mlaD, Phospholipid ABC transporter binding protein in Pseudomonas putida

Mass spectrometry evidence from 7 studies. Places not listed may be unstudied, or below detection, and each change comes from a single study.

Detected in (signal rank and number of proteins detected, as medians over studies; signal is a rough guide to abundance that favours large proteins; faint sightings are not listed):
cultured cells | no. 700 of 2100 (7 studies, 530 to 1200)

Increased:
engineered Pseudomonas putida KT2440 strain grown in M9 minimal medium | L-malate added to D-alanine vs D-alanine alone | 1.6-fold (n=3)

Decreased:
Pseudomonas putida KT2440 CRISPRi strains engineered for isoprenol production | CRISPRi PP_0812+PP_0813 vs control strain | 3.4-fold (n=3)